mutT (8-oxo-dGTP diphosphatase) in Escherichia coli

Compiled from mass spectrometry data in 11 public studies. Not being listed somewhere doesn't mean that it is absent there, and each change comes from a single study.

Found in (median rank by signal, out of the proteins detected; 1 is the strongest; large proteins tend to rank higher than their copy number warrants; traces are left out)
cultured cells (Escherichia coli with Escherichia virus T7)	#1300 of 2700 (1 study)
cultured cells	#1400 of 2400 (8 studies, middle half 1100 to 1600)
biofilm	#1700 of 2500 (1 study)

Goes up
rpoB H526Y mutant vs wild type [Escherichia coli MG1655 cultures grown to mid-log phase]: 3.5× (n=3)

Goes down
stationary phase (22 h) vs exponential phase (3 h) [Escherichia coli BLR(DE3) cells grown in Luria Bertani broth]: 7.9× (n=5)